# Plasmodium falciparum PF3D7_1330800 (RNA-binding protein, putative)

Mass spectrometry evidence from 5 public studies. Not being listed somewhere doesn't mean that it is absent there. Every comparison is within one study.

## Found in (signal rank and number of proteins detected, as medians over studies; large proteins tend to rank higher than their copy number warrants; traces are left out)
• asexual blood stage (Plasmodium falciparum with Homo sapiens) [no. 320 of 5900 (1 study)]
• gametocytes [no. 280 of 4300 (1 study)]
• cultured cells [no. 290 of 3500 (3 studies, 260 to 610)]
• cultured cells (Plasmodium falciparum with Homo sapiens) [no. 920 of 2500 (1 study)]